Title: Drosophila melanogaster AP-1mu Adaptor protein complex 1, mu subunit [O62531]

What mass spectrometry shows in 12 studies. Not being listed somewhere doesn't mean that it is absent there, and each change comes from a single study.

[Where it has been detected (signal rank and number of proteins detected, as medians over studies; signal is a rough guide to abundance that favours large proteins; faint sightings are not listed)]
S2R+ cells [rank 690 of 4200 (1 study)]
prepupa [rank 1700 of 6900 (1 study)]
midgut [rank 920 of 1900 (2 studies, 880 to 960)]
larva [rank 1600 of 5100 (2 studies)]
head [rank 2100 of 5300 (3 studies, 1900 to 2500)]
testis [rank 2500 of 5700 (1 study)]

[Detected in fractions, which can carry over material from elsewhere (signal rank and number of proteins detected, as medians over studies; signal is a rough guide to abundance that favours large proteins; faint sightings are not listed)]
L2-4 cells, cytoplasm [rank 980 of 3300 (1 study)]
L2-4 cells, soluble nuclear extract [rank 1100 of 3800 (1 study)]

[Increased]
salm knockdown vs wild type [indirect flight muscles of adult Drosophila melanogaster]: 1.6x (n=2)

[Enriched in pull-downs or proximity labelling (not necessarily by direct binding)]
formaldehyde crosslinked vs non-crosslinked [oligo-dT polyA+ RNA pull-downs from Drosophila S2 cells]: quantified only in FA (n=3)